**Streptomyces coelicolor Enolase 1 (eno1)**

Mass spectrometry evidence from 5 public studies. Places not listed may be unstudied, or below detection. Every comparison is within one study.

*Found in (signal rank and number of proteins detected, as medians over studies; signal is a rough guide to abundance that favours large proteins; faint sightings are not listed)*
- cultured cells	rank 40 of 1900 (4 studies, 8 to 66)

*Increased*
- strain 2H1I vs wild type [Streptomyces coelicolor colonies grown on SFM agar]: 2.3x (n=3)
- strain 8H1B vs wild type [Streptomyces coelicolor colonies grown on SFM agar]: 1.5x (n=3)
- strain 9H1A vs wild type [Streptomyces coelicolor colonies grown on SFM agar]: 2.4x (n=3)
- strain 9H1B vs wild type [Streptomyces coelicolor colonies grown on SFM agar]: 1.5x (n=3)

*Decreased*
- tetracycline (0.25 µg/ml, 2 h) vs untreated, in wild type [70S ribosome fractions from wild-type Streptomyces coelicolor A3(2) cells]: 2x (n=4)